Macaca mulatta EVPL (Envoplakin)

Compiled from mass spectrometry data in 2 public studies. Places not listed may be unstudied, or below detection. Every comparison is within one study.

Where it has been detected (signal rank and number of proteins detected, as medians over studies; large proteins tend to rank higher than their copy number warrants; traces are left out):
- skin of back	no. 540 of 5300 (1 study)
- facial skin	no. 720 of 3400 (1 study)
- lung	no. 1200 of 6200 (1 study)

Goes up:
- gestation day 110 vs day 85 — albumin-depleted amniotic fluid from pregnant rhesus macaques — 1.7× (n=7)